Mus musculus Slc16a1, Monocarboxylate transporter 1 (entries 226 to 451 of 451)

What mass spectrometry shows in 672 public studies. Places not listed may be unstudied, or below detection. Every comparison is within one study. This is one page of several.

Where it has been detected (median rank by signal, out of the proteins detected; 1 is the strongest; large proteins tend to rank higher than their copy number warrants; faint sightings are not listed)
- hippocampal CA pyramidal cell layer	rank 2400 of 3800 (1 study)
- cortical neurons	rank 3200 of 6500 (4 studies, 2200 to 4600)
- mIMCD-3 cells	rank 2700 of 4700 (1 study)
- astrocytes	rank 3200 of 6800 (2 studies, 1400 to 5100)
- alveolar macrophages	rank 2500 of 4000 (1 study)
- peritoneal macrophages	rank 3300 of 6800 (1 study)
- J774A.1 cells	rank 3100 of 5900 (1 study)
- mini-oocytes	rank 3100 of 6000 (1 study)
- tendon	rank 2500 of 3600 (1 study)
- preosteoclasts	rank 3100 of 5600 (1 study)
- round spermatids	rank 3300 of 6100 (2 studies, 2100 to 4400)
- lung neutrophils	rank 2700 of 4200 (1 study)
- glomerulus	rank 2700 of 4200 (3 studies, 900 to 3200)
- liver sinusoidal endothelial cells	rank 3500 of 6500 (1 study)
- late 2-cell embryo	rank 3100 of 5200 (2 studies, 3000 to 3300)
- bone marrow neutrophils	rank 2800 of 4200 (1 study)
- bone marrow monocytes	rank 2900 of 4200 (1 study)
- B cells	rank 3900 of 7500 (1 study)
- pluripotent stem cells	rank 3800 of 7000 (1 study)
- activated B cells	rank 4000 of 7800 (2 studies, 2500 to 5500)
- bone marrow-derived macrophages	rank 3700 of 6400 (4 studies, 2000 to 4700)
- MII oocytes	rank 3400 of 5200 (2 studies, 3300 to 3500)
- podocytes	rank 4100 of 7400 (1 study)
- retinal progenitor cells	rank 3300 of 4700 (1 study)
- late 1-cell embryo	rank 3500 of 5200 (2 studies, 3400 to 3600)
- AML cells	rank 3700 of 5600 (1 study)
- pancreatic epithelial cells	rank 3700 of 5400 (1 study)
- spermatocytes	rank 4300 of 7000 (1 study)
- bEnd.3 cells	rank 3800 of 5600 (1 study)
- spleen B cells	rank 4100 of 5900 (2 studies, 3600 to 4500)
- lung fibroblasts	rank 4500 of 7100 (1 study)
- kidney glomerulus	rank 5400 of 8800 (1 study)
- mammary xenograft tumor (Homo sapiens with Mus musculus)	rank 5500 of 8100 (1 study)

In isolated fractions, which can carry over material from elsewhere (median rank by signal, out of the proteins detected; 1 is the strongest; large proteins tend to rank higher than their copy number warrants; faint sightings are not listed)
- brain endothelial cells, extracellular vesicles	rank 11 of 4900 (1 study)
- E0771 LM2 cells, plasma membrane	rank 30 of 3300 (1 study)
- 4T1 cells, small extracellular vesicles	rank 64 of 3300 (2 studies, 55 to 72)
- T-cell blasts, exosomes	rank 77 of 3100 (1 study)
- brain microvessels, microvascular fragments	rank 170 of 9100 (1 study)
- T-cell blasts, T-cell immunological synaptosomes	rank 110 of 3300 (1 study)
- pancreatic cancer cells, cell surface	rank 47 of 590 (1 study)
- M1 myeloid leukemia cells, cell surface	rank 61 of 800 (1 study)
- 4T1 cells, big extracellular vesicles	rank 56 of 620 (1 study)
- 4T1 cells, microvesicles	rank 59 of 460 (1 study)
- B16-F1R2 cells, extracellular vesicles	rank 110 of 1500 (1 study)
- HCA1 hepatocellular carcinoma cells, extracellular vesicles	rank 74 of 560 (1 study)
- testis, extracellular vesicles	rank 71 of 500 (1 study)
- cytotoxic T cells, extracellular vesicles	rank 140 of 1100 (2 studies, 130 to 140)
- embryonic stem cells, cell surface	rank 140 of 1000 (1 study)
- induced regulatory T cells, cell surface	rank 210 of 2400 (1 study)
- B16-F1 cells, extracellular vesicles	rank 180 of 1500 (1 study)
- retina outer nuclear layer, outer nuclear layer	rank 270 of 3200 (1 study)
- cultured cancer cell lines, extracellular vesicles	rank 180 of 1400 (1 study)
- B16-F10 cells, extracellular vesicles	rank 190 of 1400 (2 studies, 160 to 220)
- retina, membranes	rank 270 of 2600 (2 studies, 140 to 400)
- heart, mitochondria	rank 240 of 2000 (3 studies, 220 to 440)
- heart, integral membranes	rank 180 of 1100 (1 study)
- retina photoreceptor segments, photoreceptor segments	rank 320 of 3000 (1 study)
- RAW264.7 cells, exosomes	rank 170 of 790 (1 study)
- brown adipose tissue, mitochondria	rank 320 of 2700 (2 studies, 170 to 460)
- brown adipocytes, mitochondria	rank 380 of 3200 (1 study)
- 4T1 cells, extracellular vesicles	rank 250 of 1100 (1 study)
- heart, decellularized extracellular matrix	rank 390 of 2600 (1 study)
- RAW264.7 cells, extracellular vesicles	rank 240 of 930 (1 study)
- MH-S cells, extracellular vesicles	rank 520 of 4300 (1 study)
- mesothelial cells, membranes	rank 660 of 6000 (1 study)
- spleen, integral membranes	rank 420 of 2200 (1 study)
- RAW264.7 cells, phagosomes	rank 460 of 2800 (1 study)
- tail tendon, soluble fraction	rank 450 of 2600 (1 study)
- brain and spinal cord, myelin	rank 620 of 4400 (1 study)
- intestine, integral membranes	rank 430 of 1900 (1 study)
- gonadal white adipocytes, culture medium	rank 810 of 6900 (1 study)
- lung, integral membranes	rank 490 of 2200 (1 study)
- kidney, integral membranes	rank 470 of 1700 (1 study)
- dermal microvascular endothelial cells, extracellular vesicles	rank 700 of 3300 (1 study)
- inferior colliculus, synaptosome-enriched P2 fraction	rank 880 of 4700 (1 study)
- heart, membranes	rank 780 of 3800 (2 studies, 280 to 1300)
- C2C12 cells, cytoplasm	rank 1100 of 6900 (1 study)
- brain, extracellular vesicles	rank 800 of 3700 (1 study)
- hepatic stellate cells, membranes	rank 820 of 3900 (1 study)
- brain, membranes	rank 860 of 4300 (2 studies, 860 to 870)
- embryonic stem cells, mitotic chromosomes	rank 820 of 3100 (1 study)
- GT1-7 cells, light organelle pellet	rank 900 of 3500 (1 study)
- hippocampus, synaptosomes	rank 1200 of 5600 (2 studies, 850 to 1500)
- liver, membranes	rank 930 of 3500 (1 study)
- cerebellum, synaptic membranes	rank 890 of 3000 (1 study)
- bone marrow, membranes	rank 1600 of 8500 (1 study)
- liver, cytoplasm	rank 1400 of 6600 (1 study)
- striatum, synaptosomes	rank 1900 of 7800 (1 study)
- heart left ventricle, soluble fraction	rank 1600 of 5500 (1 study)
- cerebral cortex, synaptosomes	rank 2000 of 8100 (1 study)

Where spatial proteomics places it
- plasma membrane	cortical neurons, liver, E14TG2a cells

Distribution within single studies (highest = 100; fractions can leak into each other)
- thymus 100, lung 69, kidney 54, spleen 16
- BV-2 cells 100, microglia 11, cultured microglia 10
- heart 100, gonadal adipose tissue 59, subcutaneous white adipose tissue 56, spleen 56, down to skeletal muscle 17
- sciatic nerve 100, dorsal root ganglion 63, dorsal spinal cord 59, paw skin 24
- fractions of neural stem cells: nucleus 100, whole 78, cytosol 40
- fractions of 4T1 cells: motile vesicles 100, large extracellular vesicles 60, 2800 g pellet 57, small extracellular vesicles 41, down to blebbisomes 29

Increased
- 3T3-L1 adipocytes differentiated in culture | Lactobacillus reuteri lysate vs untreated, day 8 of differentiation | 1.7x (n=4)
- aorta segments of adult male Apoe-/- mice | angiotensin II infusion vs saline | 1.5x (n=48)
- aorta segments of adult male Ldlr-/- mice | angiotensin II infusion vs saline | 1.9x (n=48)
- primary B cells from mouse lymph nodes, activated in culture | LPS + IL-4 stimulation vs naive | 50x (n=3)
- primary B cells from mouse lymph nodes | activated vs naive | 23x (n=3)
- CD19+ B cells sorted from lymph nodes of adult C57BL/6 mice | LPS and IL-4 (24 h) vs naive | 15x (n=3)
- splenic CD23+ B cells from mice, purified and stimulated in vitro | TLR9 ligand added vs none, in wild-type B cells stimulated with anti-IgM and anti-CD40 | 2x (n=4)
- splenic CD23+ B cells from mice, purified and stimulated in vitro | TLR9 ligand added vs none, in Rock1 knockout B cells stimulated with anti-IgM and anti-CD40 | 2x (n=4)
- B cells purified from lymph nodes of adult C57BL/6 mice | anti-CD40 (40 h) vs naive | 22x (n=3)
- B cells purified from lymph nodes of adult C57BL/6 mice | anti-CD40 + IL-4 (40 h) vs naive | 36x (n=3)
- B cells purified from lymph nodes of adult C57BL/6 mice | anti-IgM (40 h) vs naive | 56x (n=3)
- B cells purified from lymph nodes of adult C57BL/6 mice | anti-IgM + anti-CD40 (40 h) vs naive | 59x (n=3); this study has 2 more such comparisons
- biceps femoris muscle of young mice | voluntary wheel running vs sedentary, female mice at ZT4 | 1.6x (n=3)
- crude mitochondrial fraction from brown adipose tissue of adult mice | cold (6 °C) for 7 days vs thermoneutrality (30 °C) | 1.7x (n=3)
- CD8+ T cells from wild-type mice | CD3/CD28 stimulation for 48 h vs not stimulated, Foxk1 knockout | 3.1x (n=4)
- corpus callosum of mice | lysolecithin lesion at 14 dpi vs no injection | 1.7x (n=5)
- mouse embryonic fibroblasts and early iPSC colonies during reprogramming with Yamanaka factors | CYLD-deficient vs wild-type, day 4 of reprogramming | 1.8x (n=3)
- mouse embryonic fibroblasts and early iPSC colonies during reprogramming with Yamanaka factors | day 3 vs day 0 of reprogramming, wild-type | 3.6x (n=3)
- mouse embryonic fibroblasts and early iPSC colonies during reprogramming with Yamanaka factors | day 3 vs day 0 of reprogramming, CYLD-deficient | 3.3x (n=3)
- mouse embryonic stem cell-derived gastruloids | 96 h vs 0 h | 2.1x (n=3)
- immortalized bone-marrow-derived macrophages from mice | extracellular lipid IVa vs extracellular Kdo2-lipid A (1 ng/mL, 24 h) | 2.1x (n=3)
- extracellular vesicles from J774 mouse macrophage cultures | Coxiella burnetii infection vs uninfected | 2.3x
- kidney of C57BL/6J mice | 4 weeks vs 1 week of age | 1.9x (n=10)
- leukemia stem cell-enriched GFP+Kit+ bone marrow cells from mice transplanted with LSK cells transduced with an oncogene | AML1-ETO-driven vs MLL-AF9-driven leukemia | 2.2x (n=4)
- liver of BALB/c nude mice | SEKI melanoma xenograft cachexia vs tumour-free controls, females | 1.4x (n=2)
- liver of BALB/c nude mice | SEKI melanoma xenograft cachexia vs tumour-free controls, males | 1.4x (n=2)
- liver of female Lal-/- (lysosomal acid lipase-deficient) mice | lanifibranor (30 mg/kg, 21 days) vs vehicle | 1.6x (n=4)
- cultured primary mouse mast cells | IL-4 vs untreated | 2.3x (n=4)
- cultured primary mouse mast cells | IgE and IL-4 vs untreated | 2.8x (n=4)
- cultured primary mouse mast cells | IL-4 and IL-33 vs untreated | 1.7x (n=4)
- cultured primary mouse mast cells | IgE, IL-4 and IL-33 vs untreated | 2.3x (n=4)
- matrix vesicles isolated from extracellular matrix of MC3T3-E1 mouse osteoblast cultures | day 21 vs day 7 of osteogenic differentiation | 2.1x (n=3)
- mouse embryonic fibroblast (MEF) cells | osmotic stress (sucrose 450 mosm/L, 24 h) vs control medium, both mock transfected | 1.8x (n=5)
- mouse embryonic fibroblast (MEF) cells | osmotic stress (sucrose 450 mosm/L, 24 h) vs control medium, both Bpgm knockdown | 3.2x (n=5)
- naive CD4+ T cells purified from spleens of mice | 24 h activation with anti-CD3/CD28 vs resting, young mice | 5.2x (n=3)
- mouse NIH-3T3 fibroblasts | valinomycin with oleic acid vs valinomycin alone | 2.1x (n=3)
- oocytes isolated from mouse ovaries | postnatal day 10 vs day 5 | 1.6x (n=6)
- oocytes isolated from mouse ovaries | postnatal day 15 vs day 10 | 1.6x (n=6)
- microvesicles isolated from culture medium of mouse RAW 264.7 macrophages | Mycobacterium abscessus infection vs uninfected | 1.8x (n=3)
- sorted male germ cells from mouse testis | early pachytene vs zygotene spermatocytes | 1.7x (n=3)
- subcutaneous white adipose tissue of male C57BL/6J mice | cold (5 °C) vs thermoneutral (30 °C), 3 weeks | 2.2x (n=5)
- murine T cells | hypoxia vs normoxia, wild type | 2.2x (n=4)
- triceps muscle of mice | exercise training vs sedentary | 1.6x (n=5)

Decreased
- conditioned medium of lethally irradiated mouse 3T3-J2 fibroblast feeder cells | low-quality vs standard-quality feeder layer, medium at 16 h | 4.5x (n=3)
- secreted proteins in concentrated culture supernatant of mouse 9091 pancreatic cancer cells | trametinib plus nintedanib (7 days) vs untreated | 1.9x (n=3)
- splenic follicular B cells from mice, sorted and activated in culture with anti-IgM and IL-4 for 24 h | Myc knockout vs control | 1.7x (n=3)
- blastocysts from C57BL/6J female x PWK/PhJ male mice, cultured in vitro from 8-cell embryos vs full-grown oocytes of C57BL/6J female mice | blastocyst vs full-grown oocyte | 2.9x (n=2)
- EpCAM+ colonic epithelial cells sorted from distal colon of C57BL/6 mice | wild-type C. rodentium-attached cells (6 dpi) vs uninfected | 1.7x (n=3)
- EpCAM+ colonic epithelial cells sorted from distal colon of C57BL/6 mice | CRM12 C. rodentium-attached cells (6 dpi) vs uninfected | 1.5x (n=3)
- mouse embryonic fibroblasts | CLPP siRNA vs non-targeting control siRNA | 1.5x (n=4)
- medium conditioned for 24 h by gonadal white adipose tissue adipocytes from high-fat-diet-fed mice | medium from Atg7 knockout adipocytes vs medium from wild type adipocytes, both on high-fat diet | 3.3x (n=4)
- heart tissue of mice | heterozygous Chchd10 mutant knock-in vs wild type | 1.6x (n=4)
- heart of young mice | cardiac-specific Cox10 knockout vs wild type | 1.7x (n=5)
- immortalized bone-marrow-derived macrophages from mice | Pam3CSK4 (100 ng/mL, 6 h) vs untreated | 2.7x (n=3)
- immortalized bone-marrow-derived macrophages from mice | extracellular Kdo2-lipid A (1 ng/mL, 24 h) vs untreated | 2.2x (n=3)
- immortalized bone-marrow-derived macrophages from mice | transfected Kdo2-lipid A (1 ng/mL, 24 h) vs untreated | 2.2x (n=3)
- immortalized bone-marrow-derived macrophages from mice | Pam3CSK4 priming then transfected Kdo2-lipid A vs untreated | 3.9x (n=3)
- immortalized bone-marrow-derived macrophages from mice | Pam3CSK4 priming then transfected lipid IVa vs untreated | 2.3x (n=3)
- intestinal epithelial cells isolated from the colon of mice | wild-type Citrobacter rodentium infection vs uninfected | 1.7x (n=2)
- livers of adult female mice after 24 h fasting | hepatocyte Tsc1 knockout with RagA GTP vs wild type | 1.4x (n=4)
- mouse lung tumor-derived cells expressing Eml4-Alk variant 1 | lorlatinib vs DMSO | 2.2x (n=4)
- cultured primary mouse mast cells | IgE and IL-33 vs untreated | 1.7x (n=4)
- mouse MH22a hepatoma cells | tirapazamine-resistant subline (kept in 5 µM tirapazamine) vs parental line | 1.7x (n=3)
- oocyte-like cells (mini-oocytes) induced in culture from mouse embryonic stem cells vs fully grown oocytes collected from ovaries of mice | 4F mini-oocytes (day 21) vs in vivo fully grown oocytes | 6.8x (n=3)
- oocyte-like cells (mini-oocytes) induced in culture from mouse embryonic stem cells vs fully grown oocytes collected from ovaries of mice | 8F mini-oocytes (day 21) vs in vivo fully grown oocytes | 2.6x (n=3)
- mouse prostate cancer MPC3 cells | RNF185 shRNA knockdown vs empty pLKO vector control | 1.7x (n=3)
- retinas of young adult C57BL/6J mice raised in the dark until P28 then in cyclic light | rd10 retinal degeneration vs wild type | 1.7x (n=6)
- spleen of C57BL/6J mice | 4 weeks vs 1 week of age | 1.5x (n=10)
- in vitro polarised CD4+ T cells from spleen and lymph nodes of mice | HDAC1 knockout vs wild type, under classical Th2 polarisation | 1.4x (n=4)

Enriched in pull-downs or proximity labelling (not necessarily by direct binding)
- streptavidin pull-downs of biotinylated proteins from isolated cortical blood vessels of adult mice with astrocyte-specific AAV expression | astrocyte TurboID endfoot pull-down vs tdTomato control pull-down, both PBS-injected | 3.7x (n=3)
- streptavidin pull-downs of biotinylated proteins from BV-2 mouse microglia expressing TurboID alone vs streptavidin pull-downs of biotinylated proteins from untransduced BV-2 mouse microglia | TurboID-expressing cells vs untransduced cells, both with biotin and PBS | 3.6x (n=3)
- anti-Caveolin3 pull-downs from mouse cardiomyocyte cell culture vs anti-IgG pull-downs from mouse cardiomyocyte cell culture | Caveolin3 pull-down vs IgG control | 7.1x (n=6)
- acyl-biotin exchange pull-downs from immortalized mouse bone marrow-derived macrophages | hydroxylamine-treated vs no-hydroxylamine control, untreated cells | 3x (n=3)
- acyl-biotin exchange pull-downs from immortalized mouse bone marrow-derived macrophages | hydroxylamine-treated vs no-hydroxylamine control, LPS-stimulated cells | 2.8x (n=3)

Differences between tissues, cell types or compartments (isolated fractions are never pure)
- extracellular vesicles from mouse 4T1 breast cancer cells | MoVes vs small EVs | 2.7x higher (n=3)
- Mus musculus | brain capillary fraction vs whole brain lysate | 17x higher (n=4)
- Mus musculus | isolated brain endothelial cells vs full brain tissue | 3.6x higher (n=4)
- Mus musculus | GFP-positive interneurons vs GFP-negative cells, both from sham mice | 5.8x lower (n=6)
- Mus musculus | GFP-positive interneurons vs GFP-negative cells, both sham | 17x lower (n=6)
- FACS-sorted cells from mouse embryonic stem cell-derived gastruloids | BFP-positive vs reporter-negative cells | 1.5x lower (n=3)
- FACS-sorted cells from mouse embryonic stem cell-derived gastruloids | RFP-positive vs reporter-negative cells | 4.6x higher (n=3)
- Mus musculus mitochondria | heart vs brown adipose tissue | 2.5x lower (n=5)
- Mus musculus | kidney vs brain | 1.7x lower (n=2)
- Mus musculus mitochondria | liver vs heart | 3.4x higher (n=5)
- Mus musculus membranes | lung vs liver | 2.7x higher (n=3)
- mouse neural stem cells | nucleus vs cytosol | 2.3x higher (n=4)
- Mus musculus | sorted mast cells vs total peritoneal exudate cells | 7.1x higher (n=6)
- Mus musculus T-cell blasts | TIS vs parental cell lysate | 48x higher (n=3)
- Mus musculus T-cell blasts | exosomes vs parental cell lysate | 94x higher (n=3)
- Mus musculus T-cell blasts | TIS vs parental cell lysate | 120x higher (n=3)
- Mus musculus T-cell blasts | exosomes vs parental cell lysate | 37x higher (n=3)
- Mus musculus | thymus vs spleen | 5.6x higher (n=3)

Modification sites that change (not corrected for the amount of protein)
- S210 phosphorylation (P53986): mouse 3T3-L1 adipocytes differentiated in culture | dexamethasone vs untreated, both insulin-stimulated | 1.7x lower (n=4)
- S210 phosphorylation (P53986): mouse 3T3-L1 adipocytes differentiated in culture | dexamethasone vs untreated, both unstimulated | 2x lower (n=4)
- S210 phosphorylation (P53986): mouse Ba/F3 pro-B cells expressing JAK2 | JAK2 V617F vs wild-type JAK2, both untreated | 1.7x lower (n=4)
- S210 phosphorylation (P53986): mouse NMuMG mammary epithelial cells stably expressing the indicated construct | Fgfr2 lacking exon 18 fused to Bicc1 vs full-length Fgfr2 fused to Bicc1 | 1.6x higher (n=3)
- S213 phosphorylation (P53986): mouse 3T3-L1 adipocytes differentiated in culture | dexamethasone vs untreated, both insulin-stimulated | 1.8x lower (n=4)
- S213 phosphorylation (P53986): mouse 3T3-L1 adipocytes differentiated in culture | dexamethasone vs untreated, both unstimulated | 1.9x lower (n=4)
- S213 phosphorylation (P53986): mouse Ba/F3 pro-B cells expressing JAK2 | JAK2 V617F vs wild-type JAK2, both untreated | 1.8x lower (n=4)
- S213 phosphorylation (P53986): mouse Ba/F3 pro-B cells expressing JAK2 | EPO vs untreated, wild-type JAK2 | 1.5x lower (n=4)
- S213 phosphorylation (P53986): liver of adult male fasted mice with inducible hepatocyte-specific Lkb1 deletion or Cre-negative Lkb1 flox littermate controls | hepatocyte Lkb1 knockout vs wild type, fasted | 4.4x lower (n=4)
- S213 phosphorylation (P53986): mouse NMuMG mammary epithelial cells stably expressing the indicated construct | Fgfr2 lacking exon 18 fused to Bicc1 vs full-length Fgfr2 fused to Bicc1 | 1.6x higher (n=3)
- S461 phosphorylation (P53986): mouse 3T3-L1 adipocytes differentiated in culture | dexamethasone vs untreated, both insulin-stimulated | 2.4x lower (n=4)
- S461 phosphorylation (P53986): mouse 3T3-L1 adipocytes differentiated in culture | dexamethasone vs untreated, both unstimulated | 2.8x lower (n=4)
- S461 phosphorylation (P53986): mouse Ba/F3 pro-B cells expressing JAK2 | JAK2 V617F vs wild-type JAK2, both untreated | 2.5x lower (n=4)
- S461 phosphorylation (P53986): mouse Ba/F3 pro-B cells expressing JAK2 | EPO vs untreated, wild-type JAK2 | 1.6x lower (n=4)
- S477 phosphorylation (P53986): cortex of 4-6 week-old mice | TrkC D240A;D242A knock-in vs wild type | 1.5x lower (n=4)
- S477 phosphorylation (P53986): left ventricle tissue of adult mice | enalapril and metoprolol vs saline, in sham-operated mice | 1.6x higher (n=6)
- S477 phosphorylation (P53986): mouse NIH3T3 cell clones stably expressing human Erk1 | day 3 vs day 1 after plating, wild-type Erk1 | 3.5x lower (n=3)
- S477 phosphorylation (P53986): mouse NIH3T3 cell clones stably expressing human Erk1 | day 3 vs day 1 after plating, Erk1 R84H | 1.9x lower (n=3)
- S477 phosphorylation (P53986): mouse NMuMG mammary epithelial cells stably expressing the indicated construct | Fgfr2 lacking exon 18 vs full-length Fgfr2 | 2.4x higher (n=4)
- S477 phosphorylation (P53986): mouse NMuMG mammary epithelial cells stably expressing the indicated construct | Fgfr2 lacking exon 18 fused to Bicc1 vs full-length Fgfr2 fused to Bicc1 | 2.6x higher (n=3)
- S477+S482 phosphorylation (P53986): cortex of 4-6 week-old mice | TrkC D240A;D242A knock-in vs wild type | 1.5x lower (n=4)
- S482 phosphorylation (P53986): mouse 3T3-L1 adipocytes differentiated in culture | chronic insulin vs untreated, both insulin-stimulated | 1.9x lower (n=4)
- S482 phosphorylation (P53986): mouse 3T3-L1 adipocytes differentiated in culture | dexamethasone vs untreated, both insulin-stimulated | 2.7x lower (n=4)
- S482 phosphorylation (P53986): mouse 3T3-L1 adipocytes differentiated in culture | dexamethasone vs untreated, both unstimulated | 4.3x lower (n=4)
- S482 phosphorylation (P53986): mouse 3T3-L1 adipocytes differentiated in culture | TNF vs untreated, both unstimulated | 2.1x lower (n=4)
- S482 phosphorylation (P53986): mouse Ba/F3 pro-B cells expressing JAK2 V617F | MEK inhibitor vs DMSO | 6.9x lower (n=4)
- S483 phosphorylation (P53986): quiescent primary lung fibroblasts from mice, grown to confluence in culture | 450 mOsm/l medium vs 350 mOsm/l control, both at 37 °C | 1.5x higher (n=2)
- S491 phosphorylation (P53986): mouse 3T3-L1 adipocytes differentiated in culture | dexamethasone vs untreated, both insulin-stimulated | 2x lower (n=4)
- S491 phosphorylation (P53986): mouse 3T3-L1 adipocytes differentiated in culture | dexamethasone vs untreated, both unstimulated | 2x lower (n=4)
- S491 phosphorylation (P53986): hearts of 15-week-old male FVB mice | ErbB2 knock-in with ERRα knockout vs wild type | 1.6x higher (n=5)
- S491 phosphorylation (P53986): liver of mice | long-acting glucagon analogue vs vehicle, chow diet | 1.5x higher (n=4)
- S491 phosphorylation (P53986): quiescent primary lung fibroblasts from mice, grown to confluence in culture | 450 mOsm/l medium vs 350 mOsm/l control, both at 37 °C | 1.5x higher (n=2)
- T462 phosphorylation (P53986): mouse 3T3-L1 adipocytes differentiated in culture | dexamethasone vs untreated, both insulin-stimulated | 2.2x lower (n=4)
- T462 phosphorylation (P53986): mouse 3T3-L1 adipocytes differentiated in culture | dexamethasone vs untreated, both unstimulated | 2.4x lower (n=4)
- T462 phosphorylation (P53986): mouse Ba/F3 pro-B cells expressing JAK2 | JAK2 V617F vs wild-type JAK2, both untreated | 2.2x lower (n=4)
- T462 phosphorylation (P53986): mouse Ba/F3 cells expressing FLT3-ITD with the insertion in the juxtamembrane domain | quizartinib (24 h) vs untreated | 2.9x higher (n=4)
- T462 phosphorylation (P53986): quiescent primary lung fibroblasts from mice, grown to confluence in culture | 450 mOsm/l medium vs 350 mOsm/l control, both at 37 °C | 1.5x higher (n=2)